**Caenorhabditis elegans tbh-1 – Tyramine beta-hydroxylase**

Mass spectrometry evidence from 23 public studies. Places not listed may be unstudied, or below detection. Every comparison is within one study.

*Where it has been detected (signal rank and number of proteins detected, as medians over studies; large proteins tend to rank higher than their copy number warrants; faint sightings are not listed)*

adult worm | no. 260 of 1900 (1 study)
whole worm | no. 450 of 1400 (1 study)
embryo | no. 690 of 1900 (1 study)
whole organism | no. 1100 of 4100 (6 studies, 700 to 1900)
gravid adult | no. 1100 of 3400 (1 study)
whole animal | no. 1400 of 5000 (3 studies, 700 to 2100)
whole body | no. 1800 of 5100 (7 studies, 840 to 3100)
gonad | no. 1600 of 2500 (1 study)
young adult | no. 2400 of 5400 (1 study)

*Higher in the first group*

single whole adult Caenorhabditis elegans worms; adult day 10 vs adult day 1: 22-fold (n=10)
single whole adult Caenorhabditis elegans worms; adult day 5 vs adult day 1: 19-fold (n=11)
insoluble protein aggregates from Caenorhabditis elegans; day 6 vs day 0, wild type: 2.1-fold (n=3)
whole adult C. elegans worms; day 5 vs day 1 of adulthood, wild type: 3.7-fold (n=4)
whole adult C. elegans worms; day 15 vs day 1 of adulthood, wild type: 4.6-fold (n=4)
whole adult C. elegans worms; daf-2(e1370) vs wild type, both at day 15 of adulthood: 1.6-fold (n=4)
whole adult Caenorhabditis elegans worms fed E. coli HT115; ncl-1 RNAi vs control RNAi at adult day 12: 1.7-fold (n=5)
whole adult Caenorhabditis elegans worms fed E. coli HT115; adult day 12 vs adult day 2, both control RNAi: 2.1-fold (n=5)
1-day-old adult Caenorhabditis elegans sek-1 mutant worms; cisplatin (300 ug/ml, 6 h) vs untreated, in sek-1 mutants: 1.3-fold (n=4)

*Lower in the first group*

single whole aged Caenorhabditis elegans worms; mobility class C vs mobility class A: 2.6-fold (n=10)
single whole aged Caenorhabditis elegans worms; mobility class C vs mobility class B: 2.4-fold (n=10)
young adult Caenorhabditis elegans worms; vhl-1(ok161) mutant vs wild type: 1.7-fold (n=3)
whole wild-type Caenorhabditis elegans worms grown on E. coli; metformin (100 mM) vs untreated, in wild-type worms: 1.7-fold (n=3)

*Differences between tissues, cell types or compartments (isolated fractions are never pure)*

Caenorhabditis elegans; gonad vs intestine, tissue pooled from five worms: quantified only in gonad, 5 worms (n=4)